SNAP18 Alpha-SNAP protein in Glycine max

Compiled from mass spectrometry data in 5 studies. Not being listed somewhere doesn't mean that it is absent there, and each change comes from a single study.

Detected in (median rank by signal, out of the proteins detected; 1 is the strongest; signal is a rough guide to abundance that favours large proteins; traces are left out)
- alternative protein food: #270 of 4300 (1 study)
- root: #640 of 5500 (1 study)
- leaf: #1000 of 4500 (2 studies, 970 to 1000)
- radicle: #860 of 3100 (1 study)